**Cdc26 (Anaphase-promoting complex subunit CDC26) in Cricetulus griseus**

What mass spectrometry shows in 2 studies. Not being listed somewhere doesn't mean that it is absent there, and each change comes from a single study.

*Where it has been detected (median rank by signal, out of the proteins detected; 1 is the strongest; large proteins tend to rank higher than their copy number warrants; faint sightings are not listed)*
- CHO-K1 cells [#1800 of 3000 (1 study)]
- CHO-K1GS cells [#3100 of 4700 (1 study)]

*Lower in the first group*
- stationary phase (168 h) vs exponential growth phase (96 h) — non-antibody-producing CHO-K1GS cells grown in shake-flask culture — 1.8-fold (n=4)